Microtubule-associated protein (MAP2), Macaca mulatta [F6Y384]

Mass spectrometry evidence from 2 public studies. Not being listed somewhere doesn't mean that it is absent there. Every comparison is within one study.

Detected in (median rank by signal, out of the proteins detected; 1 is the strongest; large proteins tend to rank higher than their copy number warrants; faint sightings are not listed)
- superior temporal gyrus: #110 of 6000 (1 study)
- supramarginal gyrus: #120 of 6200 (1 study)
- hippocampus: #130 of 5800 (1 study)
- frontal pole: #130 of 6000 (1 study)
- hypothalamus: #150 of 6100 (1 study)
- entorhinal cortex: #130 of 1300 (1 study)
- primary visual cortex: #200 of 1200 (1 study)
- dorsolateral prefrontal cortex: #210 of 1100 (1 study)
- pituitary gland: #590 of 7200 (1 study)
- carotid artery: #960 of 4500 (1 study)
- aortic arch: #1100 of 4800 (1 study)
- lung: #1500 of 6200 (1 study)
- fallopian tube: #2200 of 6400 (1 study)
- skin of back: #2200 of 5300 (1 study)
- femoral artery: #1800 of 3500 (1 study)
- adrenal gland: #2700 of 7100 (1 study)
- thyroid gland: #2500 of 5000 (1 study)
- stomach: #3400 of 6600 (1 study)
- cecum: #3700 of 6500 (1 study)
- kidney: #3600 of 5900 (1 study)